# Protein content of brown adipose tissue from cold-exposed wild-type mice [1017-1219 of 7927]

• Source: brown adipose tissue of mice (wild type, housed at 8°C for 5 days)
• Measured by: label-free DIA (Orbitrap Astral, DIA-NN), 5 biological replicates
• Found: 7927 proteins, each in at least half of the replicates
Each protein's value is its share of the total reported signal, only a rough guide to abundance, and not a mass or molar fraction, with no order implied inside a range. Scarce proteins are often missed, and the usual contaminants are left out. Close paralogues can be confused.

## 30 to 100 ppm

| Gene | Name |
| --- | --- |
| Aars1 | Alanine--tRNA ligase, cytoplasmic |
| Abcb8 | Mitochondrial potassium channel ATP-binding subunit |
| Acp1 | Low molecular weight phosphotyrosine protein phosphatase |
| Actn1 | Alpha-actinin-1 |
| Add1 | Alpha-adducin |
| Add3 | Gamma-adducin |
| Agpat1 | 1-acyl-sn-glycerol-3-phosphate acyltransferase alpha |
| Ahsa1 | Activator of 90 kDa heat shock protein ATPase homolog 1 |
| Akt2 | RAC-beta serine/threonine-protein kinase |
| Aldh3a2 | Aldehyde dehydrogenase family 3 member A2 |
| Anp32b | Acidic leucine-rich nuclear phosphoprotein 32 family member B |
| Anxa4 | Annexin A4 |
| Anxa7 | Annexin A7 |
| Ap2a1 | AP-2 complex subunit alpha-1 |
| Apeh | Acylamino-acid-releasing enzyme |
| Arhgap1 | Rho GTPase-activating protein 1 |
| Arl6ip1 | ADP-ribosylation factor-like protein 6-interacting protein 1 |
| Armt1 | Damage-control phosphatase ARMT1 |
| Arpc3 | Actin-related protein 2/3 complex subunit 3 |
| Arpc5 | Actin-related protein 2/3 complex subunit 5 |
| Asah1 | Acid ceramidase |
| Aspa | Aspartoacylase |
| Atic | Bifunctional purine biosynthesis protein ATIC |
| Atp1b1 | Sodium/potassium-transporting ATPase subunit beta-1 |
| Atp5f1d | ATP synthase F(1) complex subunit delta, mitochondrial |
| Atp5mg | ATP synthase F(0) complex subunit g, mitochondrial |
| Atpaf2 | ATP synthase mitochondrial F1 complex assembly factor 2 |
| Bcam | Basal cell adhesion molecule |
| Bckdk | Branched-chain alpha-ketoacid dehydrogenase kinase |
| Blvra | Biliverdin reductase A |
| Cand1 | Cullin-associated NEDD8-dissociated protein 1 |
| Caprin1 | Caprin-1 |
| Cd300lg | CMRF35-like molecule 9 |
| Cdh13 | Cadherin-13 |
| Cfb | Complement factor B |
| Cisd2 | CDGSH iron-sulfur domain-containing protein 2 |
| Cnbp | CCHC-type zinc finger nucleic acid binding protein |
| Cntfr | Ciliary neurotrophic factor receptor subunit alpha |
| Coa3 | Cytochrome c oxidase assembly factor 3 homolog, mitochondrial |
| Coa7 | Cytochrome c oxidase assembly factor 7 |
| Col6a2 | Collagen alpha-2(VI) chain |
| Copa | Coatomer subunit alpha |
| Copb1 | Coatomer subunit beta |
| Copg1 | Coatomer subunit gamma-1 |
| Cops3 | COP9 signalosome complex subunit 3 |
| Coq4 | Ubiquinone biosynthesis protein COQ4 homolog, mitochondrial |
| Cox7a2 | Cytochrome c oxidase subunit 7A2, mitochondrial |
| Cpne3 | Copine-3 |
| Cpq | Carboxypeptidase Q |
| Crip2 | Cysteine-rich protein 2 |
| Crk | Adapter molecule crk |
| Cryz | Quinone oxidoreductase |
| Ctnna1 | Catenin alpha-1 |
| Cyb5r1 | NADH-cytochrome b5 reductase 1 |
| Cyp4b1 | Cytochrome P450 4B1 |
| Dap3 | Small ribosomal subunit protein mS29 |
| Ddx1 | ATP-dependent RNA helicase DDX1 |
| Dguok | Deoxyguanosine kinase, mitochondrial |
| Dhodh | Dihydroorotate dehydrogenase (quinone), mitochondrial |
| Dpep1 | Dipeptidase 1 |
| Eef1d | Elongation factor 1-delta |
| Ehd3 | EH domain-containing protein 3 |
| Ehd4 | EH domain-containing protein 4 |
| Eif3b | Eukaryotic translation initiation factor 3 subunit B |
| Eif3c | Eukaryotic translation initiation factor 3 subunit C |
| Eif3i | Eukaryotic translation initiation factor 3 subunit I |
| Elavl1 | ELAV-like protein 1 |
| Entpd1 | Ectonucleoside triphosphate diphosphohydrolase 1 |
| Eprs1 | Bifunctional glutamate/proline--tRNA ligase |
| F13a1 | Coagulation factor XIII A chain |
| F2 | Prothrombin |
| Fbp2 | Fructose-1,6-bisphosphatase isozyme 2 |
| Fermt2 | Fermitin family homolog 2 |
| Fkbp4 | Peptidyl-prolyl cis-trans isomerase FKBP4 |
| Flot2 | Flotillin-2 |
| Fscn1 | Fascin |
| G3bp2 | Ras GTPase-activating protein-binding protein 2 |
| Galm | Galactose mutarotase |
| Gmps | GMP synthase [glutamine-hydrolyzing] |
| Gnb1 | Guanine nucleotide-binding protein G(I)/G(S)/G(T) subunit beta-1 |
| Hars2 | Histidine--tRNA ligase, mitochondrial |
| Hnrnpa1 | Heterogeneous nuclear ribonucleoprotein A1 |
| Hook3 | Protein Hook homolog 3 |
| Hp | Haptoglobin |
| Hprt1 | Hypoxanthine-guanine phosphoribosyltransferase |
| Hrg | Histidine-rich glycoprotein |
| Iba57 | Iron-sulfur cluster assembly factor IBA57, mitochondrial |
| Iqgap1 | Ras GTPase-activating-like protein IQGAP1 |
| Itih4 | Inter alpha-trypsin inhibitor, heavy chain 4 |
| Kars1 | Lysine--tRNA ligase |
| Kpnb1 | Importin subunit beta-1 |
| L3hypdh | Trans-L-3-hydroxyproline dehydratase |
| Lamtor3 | Ragulator complex protein LAMTOR3 |
| Lasp1 | LIM and SH3 domain protein 1 |
| Ldah | Lipid droplet-associated hydrolase |
| Lgals3 | Galectin-3 |
| Lman1 | Protein ERGIC-53 |
| Ly6c1 | Lymphocyte antigen 6C1 |
| Lyrm4 | LYR motif-containing protein 4 |
| Manf | Mesencephalic astrocyte-derived neurotrophic factor |
| Maoa | Amine oxidase [flavin-containing] A |
| Map1lc3a | Microtubule-associated protein 1 light chain 3 alpha |
| Map4 | Microtubule-associated protein 4 |
| Mapk3 | Mitogen-activated protein kinase 3 |
| Mecp2 | Methyl-CpG-binding protein 2 |
| Metap2 | Methionine aminopeptidase 2 |
| Mfge8 | Lactadherin |
| Mlec | Malectin |
| Mrpl4 | Large ribosomal subunit protein uL4m |
| Mrps2 | Small ribosomal subunit protein uS2m |
| Mrps23 | Small ribosomal subunit protein mS23 |
| Mrps34 | Small ribosomal subunit protein mS34 |
| Mrps5 | Small ribosomal subunit protein uS5m |
| Mrps9 | Small ribosomal subunit protein uS9m |
| Mtap | S-methyl-5'-thioadenosine phosphorylase |
| Mtch1 | Mitochondrial carrier homolog 1 |
| Mtres1 | Mitochondrial transcription rescue factor 1 |
| Mvp | Major vault protein |
| Nars1 | Asparagine--tRNA ligase, cytoplasmic |
| Naxd | ATP-dependent (S)-NAD(P)H-hydrate dehydratase |
| Nedd4 | E3 ubiquitin-protein ligase NEDD4 |
| Nfs1 | Cysteine desulfurase |
| Nt5c3a | Cytosolic 5'-nucleotidase 3A |
| Nudt19 | Acyl-coenzyme A diphosphatase NUDT19 |
| Nudt7 | Peroxisomal coenzyme A diphosphatase NUDT7 |
| Ola1 | Obg-like ATPase 1 |
| Orm1 | Alpha-1-acid glycoprotein 1 |
| P06330 | Ig heavy chain V region AC38 205.12 |
| Pakap | PALM2-AKAP2 fusion protein |
| Pdia4 | Protein disulfide-isomerase A4 |
| Pecam1 | Platelet endothelial cell adhesion molecule |
| Pex14 | Peroxisomal membrane protein PEX14 |
| Pgam2 | Phosphoglycerate mutase 2 |
| Pgls | 6-phosphogluconolactonase |
| Pgp | Glycerol-3-phosphate phosphatase |
| Pitpna | Phosphatidylinositol transfer protein alpha isoform |
| Pitrm1 | Presequence protease, mitochondrial |
| Plbd1 | Phospholipase B-like 1 |
| Plin5 | Perilipin-5 |
| Plod1 | Procollagen-lysine,2-oxoglutarate 5-dioxygenase 1 |
| Plp2 | Proteolipid protein 2 |
| Pmm2 | Phosphomannomutase 2 |
| Pmpcb | Mitochondrial-processing peptidase subunit beta |
| Ppp1cb | Serine/threonine-protein phosphatase PP1-beta catalytic subunit |
| Ppp2r5a | Serine/threonine-protein phosphatase 2A 56 kDa regulatory subunit alpha isoform |
| Ppt1 | Palmitoyl-protein thioesterase 1 |
| Psmb2 | Proteasome subunit beta type-2 |
| Psmc4 | 26S proteasome regulatory subunit 6B |
| Psmd13 | 26S proteasome non-ATPase regulatory subunit 13 |
| Psmd2 | 26S proteasome non-ATPase regulatory subunit 2 |
| Psme1 | Proteasome activator complex subunit 1 |
| Ptbp1 | Polypyrimidine tract-binding protein 1 |
| Ptcd3 | Small ribosomal subunit protein mS39 |
| Ptges3 | Prostaglandin E synthase 3 |
| Ptprb | Receptor-type tyrosine-protein phosphatase beta |
| Pura | Transcriptional activator protein Pur-alpha |
| Pycr3 | Pyrroline-5-carboxylate reductase 3 |
| Qki | KH domain-containing RNA-binding protein QKI |
| Rab9a | Ras-related protein Rab-9A |
| Rap1a | Ras-related protein Rap-1A |
| Retsat | All-trans-retinol 13,14-reductase |
| Rexo2 | Oligoribonuclease, mitochondrial |
| Rnh1 | Ribonuclease inhibitor |
| Rnpep | Aminopeptidase B |
| Rpl10 | Large ribosomal subunit protein uL16 |
| Rpl32 | Large ribosomal subunit protein eL32 |
| Rps17 | Small ribosomal subunit protein eS17 |
| Rps23 | Small ribosomal subunit protein uS12 |
| Rtcb | RNA-splicing ligase RtcB homolog |
| S100a10 | Protein S100-A10 |
| Sec22b | Vesicle-trafficking protein SEC22b |
| Sec23ip | SEC23-interacting protein |
| Sec61a1 | Protein transport protein Sec61 subunit alpha isoform 1 |
| Septin11 | Septin-11 |
| Slc3a2 | Amino acid transporter heavy chain SLC3A2 |
| Snd1 | Staphylococcal nuclease domain-containing protein 1 |
| Snrpd1 | Small nuclear ribonucleoprotein Sm D1 |
| Snrpd3 | Small nuclear ribonucleoprotein Sm D3 |
| Sorbs1 | Sorbin and SH3 domain-containing protein 1 |
| Sord | Sorbitol dehydrogenase |
| Srsf1 | Serine/arginine-rich splicing factor 1 |
| Srsf6 | Serine/arginine-rich splicing factor 6 |
| Steap4 | Metalloreductase STEAP4 |
| Thnsl1 | Threonine synthase-like 1 |
| Thrsp | Thyroid hormone-inducible hepatic protein |
| Timm13 | Mitochondrial import inner membrane translocase subunit Tim13 |
| Timm17a | Mitochondrial import inner membrane translocase subunit Tim17-A |
| Timm21 | Mitochondrial import inner membrane translocase subunit Tim21 |
| Timm29 | Mitochondrial import inner membrane translocase subunit Tim29 |
| Tiprl | TIP41-like protein |
| Tmco1 | Calcium load-activated calcium channel |
| Tmed2 | Transmembrane emp24 domain-containing protein 2 |
| Tmem126a | Transmembrane protein 126A |
| Tmem205 | Transmembrane protein 205 |
| Tmem65 | Transmembrane protein 65 |
| Tns1 | Tensin-1 |
| Tomm22 | Mitochondrial import receptor subunit TOM22 homolog |
| Twf1 | Twinfilin-1 |
| Txn | Thioredoxin |
| Txnl1 | Thioredoxin-like protein 1 |
| Usp14 | Ubiquitin carboxyl-terminal hydrolase 14 |
| Vamp3 | Vesicle-associated membrane protein 3 |
| Vps53 | Vacuolar protein sorting-associated protein 53 homolog |